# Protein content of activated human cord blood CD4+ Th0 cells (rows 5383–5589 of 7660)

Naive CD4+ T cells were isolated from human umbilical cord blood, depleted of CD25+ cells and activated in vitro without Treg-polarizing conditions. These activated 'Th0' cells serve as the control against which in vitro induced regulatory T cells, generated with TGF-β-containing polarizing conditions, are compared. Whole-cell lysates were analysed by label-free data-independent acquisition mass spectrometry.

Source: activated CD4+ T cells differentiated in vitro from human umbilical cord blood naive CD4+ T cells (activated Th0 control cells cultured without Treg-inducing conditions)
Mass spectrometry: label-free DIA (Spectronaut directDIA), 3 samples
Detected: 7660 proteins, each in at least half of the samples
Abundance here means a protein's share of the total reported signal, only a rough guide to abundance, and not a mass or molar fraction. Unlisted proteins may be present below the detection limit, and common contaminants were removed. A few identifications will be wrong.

| rank | gene name | protein id | protein name | share (ppm) |
| --- | --- | --- | --- | --- |
| 5383 | NAGLU | P54802 | Alpha-N-acetylglucosaminidase | 3.7 |
| 5384 | CBR3 | O75828 | Carbonyl reductase [NADPH] 3 | 3.7 |
| 5385 | NIN | Q8N4C6 | Ninein | 3.7 |
| 5386 | SPATA13 | Q96N96 | Spermatogenesis-associated protein 13 | 3.7 |
| 5387 | UBE4B | O95155 | Ubiquitin conjugation factor E4 B | 3.7 |
| 5388 | ESCO1 | Q5FWF5 | N-acetyltransferase ESCO1 | 3.7 |
| 5389 | PPP3CC | P48454 | Serine/threonine-protein phosphatase 2B catalytic subunit gamma isoform | 3.7 |
| 5390 | HEATR3 | Q7Z4Q2 | HEAT repeat-containing protein 3 | 3.7 |
| 5391 | TGDS | O95455 | dTDP-D-glucose 4,6-dehydratase | 3.7 |
| 5392 | SRA1 | Q9HD15 | Steroid receptor RNA activator 1 | 3.7 |
| 5393 | GALNT10 | Q86SR1 | Polypeptide N-acetylgalactosaminyltransferase 10 | 3.7 |
| 5394 | TRIM65 | Q6PJ69 | E3 ubiquitin-protein ligase TRIM65 | 3.7 |
| 5395 | MED12 | Q93074 | Mediator of RNA polymerase II transcription subunit 12 | 3.7 |
| 5396 | TMEM39B | Q9GZU3 | Transmembrane protein 39B | 3.7 |
| 5397 | CASP8 | Q14790 | Caspase-8 | 3.7 |
| 5398 | TTC39C | Q8N584 | Tetratricopeptide repeat protein 39C | 3.7 |
| 5399 | ANKRD11 | Q6UB99 | Ankyrin repeat domain-containing protein 11 | 3.7 |
| 5400 | METTL8 | Q9H825 | tRNA N(3)-cytidine methyltransferase METTL8, mitochondrial | 3.7 |
| 5401 | STRIP2 | Q9ULQ0 | Striatin-interacting protein 2 | 3.7 |
| 5402 | SLC6A9 | P48067 | Sodium- and chloride-dependent glycine transporter 1 | 3.7 |
| 5403 | PDZD8 | Q8NEN9 | PDZ domain-containing protein 8 | 3.7 |
| 5404 | TAFAZZIN | Q16635 | Tafazzin | 3.7 |
| 5405 | PFKFB2 | O60825 | 6-phosphofructo-2-kinase/fructose-2,6-bisphosphatase 2 | 3.7 |
| 5406 | ABRAXAS2 | Q15018 | BRISC complex subunit Abraxas 2 | 3.7 |
| 5407 | GSDME | O60443 | Gasdermin-E | 3.7 |
| 5408 | TLE5 | Q08117 | TLE family member 5 | 3.7 |
| 5409 | GMCL1 | Q96IK5 | Germ cell-less protein-like 1 | 3.7 |
| 5410 | DTL | Q9NZJ0 | Denticleless protein homolog | 3.7 |
| 5411 | ZNF184 | Q99676 | Zinc finger protein 184 | 3.7 |
| 5412 | DPP9 | Q86TI2 | Dipeptidyl peptidase 9 | 3.6 |
| 5413 | TEX2 | Q8IWB9 | Testis-expressed protein 2 | 3.6 |
| 5414 | LIN54 | Q6MZP7 | Protein lin-54 homolog | 3.6 |
| 5415 | KMT5A | Q9NQR1 | N-lysine methyltransferase KMT5A | 3.6 |
| 5416 | POLR3B | Q9NW08 | DNA-directed RNA polymerase III subunit RPC2 | 3.6 |
| 5417 | SMG9 | Q9H0W8 | Nonsense-mediated mRNA decay factor SMG9 | 3.6 |
| 5418 | CERS4 | Q9HA82 | Ceramide synthase 4 | 3.6 |
| 5419 | Q6ZSR9 | Q6ZSR9 | Uncharacterized protein FLJ45252 | 3.6 |
| 5420 | GK5 | Q6ZS86 | Glycerol kinase 5 | 3.6 |
| 5421 | SWAP70 | Q9UH65 | Switch-associated protein 70 | 3.6 |
| 5422 | UVRAG | Q9P2Y5 | UV radiation resistance-associated gene protein | 3.6 |
| 5423 | ZNRD2 | O60232 | Protein ZNRD2 | 3.6 |
| 5424 | WRAP73 | Q9P2S5 | WD repeat-containing protein WRAP73 | 3.6 |
| 5425 | CTDP1 | Q9Y5B0 | RNA polymerase II subunit A C-terminal domain phosphatase | 3.6 |
| 5426 | CD93 | Q9NPY3 | Complement component C1q receptor | 3.6 |
| 5427 | RNASEH1 | O60930 | Ribonuclease H1 | 3.6 |
| 5428 | PYCARD | Q9ULZ3 | Apoptosis-associated speck-like protein containing a CARD | 3.6 |
| 5429 | SMAP | O00193 | Small acidic protein | 3.6 |
| 5430 | MON2 | Q7Z3U7 | Protein MON2 homolog | 3.6 |
| 5431 | SKP2 | Q13309 | S-phase kinase-associated protein 2 | 3.6 |
| 5432 | CUTC | Q9NTM9 | Copper homeostasis protein cutC homolog | 3.6 |
| 5433 | UBTD2 | Q8WUN7 | Ubiquitin domain-containing protein 2 | 3.6 |
| 5434 | ERCC2 | P18074 | General transcription and DNA repair factor IIH helicase subunit XPD | 3.6 |
| 5435 | SESN3 | P58005 | Sestrin-3 | 3.6 |
| 5436 | LMBRD1 | Q9NUN5 | Lysosomal cobalamin transport escort protein LMBD1 | 3.6 |
| 5437 | GTF2A2 | P52657 | Transcription initiation factor IIA subunit 2 | 3.6 |
| 5438 | RBM18 | Q96H35 | Probable RNA-binding protein 18 | 3.6 |
| 5439 | STX3 | Q13277 | Syntaxin-3 | 3.6 |
| 5440 | VPS52 | Q8N1B4 | Vacuolar protein sorting-associated protein 52 homolog | 3.6 |
| 5441 | UBE2O | Q9C0C9 | (E3-independent) E2 ubiquitin-conjugating enzyme | 3.6 |
| 5442 | FDX2 | Q6P4F2 | Ferredoxin-2, mitochondrial | 3.6 |
| 5443 | DERA | Q9Y315 | Deoxyribose-phosphate aldolase | 3.6 |
| 5444 | LRRCC1 | Q9C099 | Leucine-rich repeat and coiled-coil domain-containing protein 1 | 3.6 |
| 5445 | GATAD1 | Q8WUU5 | GATA zinc finger domain-containing protein 1 | 3.6 |
| 5446 | ARAP1 | Q96P48 | Arf-GAP with Rho-GAP domain, ANK repeat and PH domain-containing protein 1 | 3.6 |
| 5447 | SCYL2 | Q6P3W7 | SCY1-like protein 2 | 3.6 |
| 5448 | ING2 | Q9H160 | Inhibitor of growth protein 2 | 3.6 |
| 5449 | TRAPPC9 | Q96Q05 | Trafficking protein particle complex subunit 9 | 3.6 |
| 5450 | ZNHIT1 | O43257 | Zinc finger HIT domain-containing protein 1 | 3.6 |
| 5451 | COA8 | Q96IL0 | Cytochrome c oxidase assembly factor 8 | 3.6 |
| 5452 | NDC80 | O14777 | Kinetochore protein NDC80 homolog | 3.6 |
| 5453 | IFT25 | Q9Y547 | Intraflagellar transport protein 25 homolog | 3.6 |
| 5454 | NMRAL1 | Q9HBL8 | NmrA-like family domain-containing protein 1 | 3.6 |
| 5455 | ALDH16A1 | Q8IZ83 | Aldehyde dehydrogenase family 16 member A1 | 3.6 |
| 5456 | ANXA3 | P12429 | Annexin A3 | 3.6 |
| 5457 | KTI12 | Q96EK9 | Protein KTI12 homolog | 3.6 |
| 5458 | CKS2 | P33552 | Cyclin-dependent kinases regulatory subunit 2 | 3.6 |
| 5459 | SLAIN1 | Q8ND83 | SLAIN motif-containing protein 1 | 3.6 |
| 5460 | BAG3 | O95817 | BAG family molecular chaperone regulator 3 | 3.5 |
| 5461 | TRIP6 | Q15654 | Thyroid receptor-interacting protein 6 | 3.5 |
| 5462 | TIMP1 | P01033 | Metalloproteinase inhibitor 1 | 3.5 |
| 5463 | TOMM7 | Q9P0U1 | Mitochondrial import receptor subunit TOM7 homolog | 3.5 |
| 5464 | RNF145 | Q96MT1 | RING finger protein 145 | 3.5 |
| 5465 | AACS | Q86V21 | Acetoacetyl-CoA synthetase | 3.5 |
| 5466 | PAN3 | Q58A45 | PAN2-PAN3 deadenylation complex subunit PAN3 | 3.5 |
| 5467 | CRTC2 | Q53ET0 | CREB-regulated transcription coactivator 2 | 3.5 |
| 5468 | RSAD1 | Q9HA92 | Radical S-adenosyl methionine domain-containing protein 1, mitochondrial | 3.5 |
| 5469 | LTV1 | Q96GA3 | Protein LTV1 homolog | 3.5 |
| 5470 | MED22 | Q15528 | Mediator of RNA polymerase II transcription subunit 22 | 3.5 |
| 5471 | ZNF219 | Q9P2Y4 | Zinc finger protein 219 | 3.5 |
| 5472 | POLR3F | Q9H1D9 | DNA-directed RNA polymerase III subunit RPC6 | 3.5 |
| 5473 | PDSS2 | Q86YH6 | All trans-polyprenyl-diphosphate synthase PDSS2 | 3.5 |
| 5474 | PDSS1 | Q5T2R2 | All trans-polyprenyl-diphosphate synthase PDSS1 | 3.5 |
| 5475 | CACHD1 | Q5VU97 | VWFA and cache domain-containing protein 1 | 3.5 |
| 5476 | WDR41 | Q9HAD4 | WD repeat-containing protein 41 | 3.5 |
| 5477 | TLK2 | Q86UE8 | Serine/threonine-protein kinase tousled-like 2 | 3.5 |
| 5478 | RABGAP1 | Q9Y3P9 | Rab GTPase-activating protein 1 | 3.5 |
| 5479 | CHMP2B | Q9UQN3 | Charged multivesicular body protein 2b | 3.5 |
| 5480 | TESPA1 | A2RU30 | Protein TESPA1 | 3.5 |
| 5481 | MRPL57 | Q9BQC6 | Large ribosomal subunit protein mL63 | 3.5 |
| 5482 | CCM2 | Q9BSQ5 | Cerebral cavernous malformations 2 protein | 3.5 |
| 5483 | COMMD5 | Q9GZQ3 | COMM domain-containing protein 5 | 3.5 |
| 5484 | GPAM | Q9HCL2 | Glycerol-3-phosphate acyltransferase 1, mitochondrial | 3.5 |
| 5485 | ADCY3 | O60266 | Adenylate cyclase type 3 | 3.5 |
| 5486 | GZF1 | Q9H116 | GDNF-inducible zinc finger protein 1 | 3.5 |
| 5487 | TNIK | Q9UKE5 | TRAF2 and NCK-interacting protein kinase | 3.5 |
| 5488 | ABCG1 | P45844 | ATP-binding cassette sub-family G member 1 | 3.5 |
| 5489 | ENTPD7 | Q9NQZ7 | Ectonucleoside triphosphate diphosphohydrolase 7 | 3.5 |
| 5490 | SACS | Q9NZJ4 | Sacsin | 3.5 |
| 5491 | PIAS4 | Q8N2W9 | E3 SUMO-protein ligase PIAS4 | 3.5 |
| 5492 | PPP1R15B | Q5SWA1 | Protein phosphatase 1 regulatory subunit 15B | 3.5 |
| 5493 | KLHL13 | Q9P2N7 | Kelch-like protein 13 | 3.5 |
| 5494 | PREP | P48147 | Prolyl endopeptidase | 3.5 |
| 5495 | HECTD4 | Q9Y4D8 | Probable E3 ubiquitin-protein ligase HECTD4 | 3.5 |
| 5496 | PSMB7 | Q99436 | Proteasome subunit beta type-7 | 3.5 |
| 5497 | NIBAN2 | Q96TA1 | Protein Niban 2 | 3.5 |
| 5498 | FBRS | Q9HAH7 | Probable fibrosin-1 | 3.5 |
| 5499 | SYNRG | Q9UMZ2 | Synergin gamma | 3.5 |
| 5500 | MINK1 | Q8N4C8 | Misshapen-like kinase 1 | 3.5 |
| 5501 | PIGQ | Q9BRB3 | Phosphatidylinositol N-acetylglucosaminyltransferase subunit Q | 3.5 |
| 5502 | ABCC5 | O15440 | ATP-binding cassette sub-family C member 5 | 3.5 |
| 5503 | TOP1MT | Q969P6 | DNA topoisomerase I, mitochondrial | 3.5 |
| 5504 | FAM76A | Q8TAV0 | Protein FAM76A | 3.4 |
| 5505 | CHMP7 | Q8WUX9 | Charged multivesicular body protein 7 | 3.4 |
| 5506 | TTI1 | O43156 | TELO2-interacting protein 1 homolog | 3.4 |
| 5507 | P2RX4 | Q99571 | P2X purinoceptor 4 | 3.4 |
| 5508 | VCPIP1 | Q96JH7 | Deubiquitinating protein VCPIP1 | 3.4 |
| 5509 | RANBP9 | Q96S59 | Ran-binding protein 9 | 3.4 |
| 5510 | MTG2 | Q9H4K7 | Mitochondrial ribosome-associated GTPase 2 | 3.4 |
| 5511 | PARD3 | Q8TEW0 | Partitioning defective 3 homolog | 3.4 |
| 5512 | TSKU | Q8WUA8 | Tsukushi | 3.4 |
| 5513 | TSR2 | Q969E8 | Pre-rRNA-processing protein TSR2 homolog | 3.4 |
| 5514 | TMEM248 | Q9NWD8 | Transmembrane protein 248 | 3.4 |
| 5515 | CHTF8 | P0CG13 | Chromosome transmission fidelity protein 8 homolog | 3.4 |
| 5516 | RNF139 | Q8WU17 | E3 ubiquitin-protein ligase RNF139 | 3.4 |
| 5517 | GNE | Q9Y223 | Bifunctional UDP-N-acetylglucosamine 2-epimerase/N-acetylmannosamine kinase | 3.4 |
| 5518 | HPSE | Q9Y251 | Heparanase | 3.4 |
| 5519 | MCFD2 | Q8NI22 | Multiple coagulation factor deficiency protein 2 | 3.4 |
| 5520 | RPL26L1 | Q9UNX3 | Ribosomal protein uL24-like | 3.4 |
| 5521 | ARAP2 | Q8WZ64 | Arf-GAP with Rho-GAP domain, ANK repeat and PH domain-containing protein 2 | 3.4 |
| 5522 | ACVR1 | Q04771 | Activin receptor type-1 | 3.4 |
| 5523 | RIPK1 | Q13546 | Receptor-interacting serine/threonine-protein kinase 1 | 3.4 |
| 5524 | UBASH3A | P57075 | Ubiquitin-associated and SH3 domain-containing protein A | 3.4 |
| 5525 | SLC35C2 | Q9NQQ7 | Solute carrier family 35 member C2 | 3.4 |
| 5526 | DHTKD1 | Q96HY7 | 2-oxoadipate dehydrogenase complex component E1 | 3.4 |
| 5527 | ALMS1 | Q8TCU4 | Centrosome-associated protein ALMS1 | 3.4 |
| 5528 | TARBP2 | Q15633 | RISC-loading complex subunit TARBP2 | 3.4 |
| 5529 | DOHH | Q9BU89 | Deoxyhypusine hydroxylase | 3.4 |
| 5530 | TRAV23DV6 | A0A075B6W5 | T cell receptor alpha variable 23/delta variable 6 | 3.4 |
| 5531 | ZNF317 | Q96PQ6 | Zinc finger protein 317 | 3.4 |
| 5532 | E2F4 | Q16254 | Transcription factor E2F4 | 3.4 |
| 5533 | WASHC3 | Q9Y3C0 | WASH complex subunit 3 | 3.4 |
| 5534 | TPRG1L | Q5T0D9 | Tumor protein p63-regulated gene 1-like protein | 3.4 |
| 5535 | ENO2 | P09104 | Gamma-enolase | 3.4 |
| 5536 | NCKIPSD | Q9NZQ3 | NCK-interacting protein with SH3 domain | 3.4 |
| 5537 | SFMBT2 | Q5VUG0 | Scm-like with four MBT domains protein 2 | 3.4 |
| 5538 | TEDC1 | Q86SX3 | Tubulin epsilon and delta complex protein 1 | 3.4 |
| 5539 | BMI1 | P35226 | Polycomb complex protein BMI-1 | 3.4 |
| 5540 | GCSH | P23434 | Glycine cleavage system H protein, mitochondrial | 3.4 |
| 5541 | ZC3H12D | A2A288 | Probable ribonuclease ZC3H12D | 3.4 |
| 5542 | KDM3A | Q9Y4C1 | Lysine-specific demethylase 3A | 3.4 |
| 5543 | RLIM | Q9NVW2 | E3 ubiquitin-protein ligase RLIM | 3.4 |
| 5544 | SAMSN1 | Q9NSI8 | SAM domain-containing protein SAMSN-1 | 3.4 |
| 5545 | TBC1D4 | O60343 | TBC1 domain family member 4 | 3.4 |
| 5546 | KNSTRN | Q9Y448 | Small kinetochore-associated protein | 3.3 |
| 5547 | NFAT5 | O94916 | Nuclear factor of activated T-cells 5 | 3.3 |
| 5548 | METTL2B | Q6P1Q9 | tRNA N(3)-cytidine methyltransferase METTL2B | 3.3 |
| 5549 | ERCC1 | P07992 | DNA excision repair protein ERCC-1 | 3.3 |
| 5550 | ANKFY1 | Q9P2R3 | Rabankyrin-5 | 3.3 |
| 5551 | ANLN | Q9NQW6 | Anillin | 3.3 |
| 5552 | RNFT1 | Q5M7Z0 | E3 ubiquitin-protein ligase RNFT1 | 3.3 |
| 5553 | RALGAPA1 | Q6GYQ0 | Ral GTPase-activating protein subunit alpha-1 | 3.3 |
| 5554 | RILPL2 | Q969X0 | RILP-like protein 2 | 3.3 |
| 5555 | JARID2 | Q92833 | Protein Jumonji | 3.3 |
| 5556 | STAT4 | Q14765 | Signal transducer and activator of transcription 4 | 3.3 |
| 5557 | DDI2 | Q5TDH0 | Protein DDI1 homolog 2 | 3.3 |
| 5558 | THEMIS | Q8N1K5 | Protein THEMIS | 3.3 |
| 5559 | SNX8 | Q9Y5X2 | Sorting nexin-8 | 3.3 |
| 5560 | TMUB2 | Q71RG4 | Transmembrane and ubiquitin-like domain-containing protein 2 | 3.3 |
| 5561 | GPR183 | P32249 | G-protein coupled receptor 183 | 3.3 |
| 5562 | SHC1 | P29353 | SHC-transforming protein 1 | 3.3 |
| 5563 | RBX1 | P62877 | E3 ubiquitin-protein ligase RBX1 | 3.3 |
| 5564 | GSTM1 | P09488 | Glutathione S-transferase Mu 1 | 3.3 |
| 5565 | SELENOK | Q9Y6D0 | Selenoprotein K | 3.3 |
| 5566 | SMPD1 | P17405 | Sphingomyelin phosphodiesterase | 3.3 |
| 5567 | CEP78 | Q5JTW2 | Centrosomal protein of 78 kDa | 3.3 |
| 5568 | TADA2B | Q86TJ2 | Transcriptional adapter 2-beta | 3.3 |
| 5569 | FANCG | O15287 | Fanconi anemia group G protein | 3.3 |
| 5570 | HEATR5B | Q9P2D3 | HEAT repeat-containing protein 5B | 3.3 |
| 5571 | CACUL1 | Q86Y37 | CDK2-associated and cullin domain-containing protein 1 | 3.3 |
| 5572 | MYO9B | Q13459 | Unconventional myosin-IXb | 3.3 |
| 5573 | ZNF692 | Q9BU19 | Zinc finger protein 692 | 3.3 |
| 5574 | THG1L | Q9NWX6 | Probable tRNA(His) guanylyltransferase | 3.3 |
| 5575 | HIKESHI | Q53FT3 | Protein Hikeshi | 3.3 |
| 5576 | GPR155 | Q7Z3F1 | Lysosomal cholesterol signaling protein | 3.3 |
| 5577 | UBE2C | O00762 | Ubiquitin-conjugating enzyme E2 C | 3.3 |
| 5578 | SGTB | Q96EQ0 | Small glutamine-rich tetratricopeptide repeat-containing protein beta | 3.3 |
| 5579 | VAV2 | P52735 | Guanine nucleotide exchange factor VAV2 | 3.3 |
| 5580 | FIZ1 | Q96SL8 | Flt3-interacting zinc finger protein 1 | 3.3 |
| 5581 | LMF1 | Q96S06 | Lipase maturation factor 1 | 3.3 |
| 5582 | DESI1 | Q6ICB0 | Desumoylating isopeptidase 1 | 3.3 |
| 5583 | CC2D1B | Q5T0F9 | Coiled-coil and C2 domain-containing protein 1B | 3.3 |
| 5584 | PPP2R5A | Q15172 | Serine/threonine-protein phosphatase 2A 56 kDa regulatory subunit alpha isoform | 3.3 |
| 5585 | WAC | Q9BTA9 | WW domain-containing adapter protein with coiled-coil | 3.2 |
| 5586 | FAM3A | P98173 | Protein FAM3A | 3.2 |
| 5587 | PLD6 | Q8N2A8 | Mitochondrial cardiolipin hydrolase | 3.2 |
| 5588 | TBC1D9B | Q66K14 | TBC1 domain family member 9B | 3.2 |
| 5589 | MAP3K4 | Q9Y6R4 | Mitogen-activated protein kinase kinase kinase 4 | 3.2 |